Title: Arabidopsis thaliana At4g09670, Uncharacterized oxidoreductase At4g09670

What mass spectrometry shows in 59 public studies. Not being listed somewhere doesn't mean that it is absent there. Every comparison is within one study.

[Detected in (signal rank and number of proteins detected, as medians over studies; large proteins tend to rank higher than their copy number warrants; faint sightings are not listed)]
  leaf epidermis (Arabidopsis thaliana with Fusarium graminearum); no. 550 of 3600 (1 study)
  leaf epidermis; no. 660 of 3700 (1 study)
  cell suspension culture; no. 820 of 4800 (1 study)
  seed; no. 910 of 4600 (2 studies, 720 to 1100)
  seedling; no. 1000 of 4000 (19 studies, middle half 850 to 1100)
  leaf; no. 830 of 2600 (13 studies, middle half 700 to 990)
  shoot; no. 1200 of 4400 (5 studies, 700 to 1900)
  rosette; no. 1000 of 3100 (4 studies, 710 to 1600)
  whole plant; no. 1300 of 4600 (5 studies, 540 to 2800)
  seedling (Arabidopsis thaliana with Actinacidiphila cocklensis); no. 1000 of 2400 (1 study)
  seedling (Arabidopsis thaliana with Actinacidiphila bryophytorum); no. 1100 of 2400 (1 study)
  dry seed; no. 1300 of 2800 (1 study)
  cultured cells; no. 1600 of 3500 (3 studies, 1000 to 1700)
  root; no. 2200 of 5700 (6 studies, 1000 to 3000)

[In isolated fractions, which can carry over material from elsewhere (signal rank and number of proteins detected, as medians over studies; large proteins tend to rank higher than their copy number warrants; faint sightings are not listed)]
  hypocotyl, cytosol; no. 480 of 2900 (1 study)
  cell suspension culture, soluble fraction; no. 1300 of 6000 (1 study)
  seed, monosomes; no. 1700 of 5900 (1 study)

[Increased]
  cold (5 °C, 7 days) in the dark vs 20 °C at standard light, both with dexamethasone, in leaves of hydroponically grown Arabidopsis thaliana Col-0 wild-type plants: 6×
  Cvi-0 vs Col-0, imbibed seeds, monosomal fraction, in seeds of Arabidopsis thaliana accession Cvi-0 vs seeds of Arabidopsis thaliana accession Col-0: 2.1× (n=3)
  Cvi-0 vs Col-0, imbibed seeds, polysomal fraction, in seeds of Arabidopsis thaliana accession Cvi-0 vs seeds of Arabidopsis thaliana accession Col-0: 1.9× (n=3)
  72 h white light vs 0 h (etiolated), in whole seedlings of Arabidopsis thaliana Col-0 grown 3 days in the dark: 1.7× (n=3)
  96 h white light vs 0 h (etiolated), in whole seedlings of Arabidopsis thaliana Col-0 grown 3 days in the dark: 1.7× (n=3)
  nitrogen starvation vs control with nitrogen, in atg5 knockout, in Arabidopsis thaliana plants: 1.5× (n=4)
  nitrogen starvation vs control with nitrogen, in atg8 nine-gene mutant, in Arabidopsis thaliana plants: 1.5× (n=4)

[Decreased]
  phosphate vs phosphate-starved, in Arabidopsis thaliana suspension cell cultures: 1.5× (n=4)
  72 h vs 48 h after imbibition, in seeds of Arabidopsis thaliana Col-0: 2.2× (n=3)

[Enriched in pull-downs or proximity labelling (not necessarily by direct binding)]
  m7GTP cap pull-down vs blank agarose bead control, TuMV-infected, in m7GTP cap pull-downs from whole wild-type Col-0 Arabidopsis thaliana plants vs blank agarose bead pull-downs from whole wild-type Col-0 Arabidopsis thaliana plants: quantified only in WT TuMV cap (n=2)
  m7GTP cap pull-down vs blank agarose bead control, mock-inoculated, in m7GTP cap pull-downs from whole eif4e1 knockout Arabidopsis thaliana plants vs blank agarose bead pull-downs from whole eif4e1 knockout Arabidopsis thaliana plants: quantified only in KO mock cap (n=2)